Mus musculus Gp9 – Platelet glycoprotein IX [O88186]

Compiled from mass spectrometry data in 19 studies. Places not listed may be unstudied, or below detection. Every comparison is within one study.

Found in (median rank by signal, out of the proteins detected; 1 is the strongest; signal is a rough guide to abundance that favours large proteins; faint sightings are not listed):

  lineage-negative bone marrow cells | rank 1300 of 4000 (1 study)
  splenic red pulp macrophages | rank 1800 of 6400 (1 study)
  spleen | rank 2500 of 8300 (5 studies, 1200 to 3800)
  bone marrow inflammatory monocytes | rank 2900 of 6700 (1 study)
  right atrium | rank 3400 of 5500 (1 study)
  heart | rank 3200 of 4700 (3 studies, 1700 to 4000)
  lung | rank 4000 of 7100 (4 studies, 710 to 6400)

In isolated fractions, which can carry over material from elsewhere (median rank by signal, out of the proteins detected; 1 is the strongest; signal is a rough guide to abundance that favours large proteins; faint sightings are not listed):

  blood plasma, extracellular vesicles | rank 100 of 670 (1 study)
  lung, nuclear extract | rank 420 of 7400 (1 study)
  heart, mitochondria | rank 550 of 2000 (1 study)

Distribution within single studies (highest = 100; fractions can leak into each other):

  lung 100

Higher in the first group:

  4 weeks vs 1 week of age, in spleen of C57BL/6J mice: 1.9× (n=10)

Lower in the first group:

  Alpk3 W1538X mutant (control AAV9) vs wild type, in hearts of adult C57BL/6J mice: 7× (n=5)
  24 h 2D culture of primary hepatocytes vs whole liver, in primary hepatocytes isolated from liver of adult male C57BL/6NTac mice and 2D-cultured vs liver of adult male C57BL/6NTac mice: quantified only in Liver (n=8)

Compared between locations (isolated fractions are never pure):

  lung vs kidney, in Mus musculus: quantified only in lung (n=3)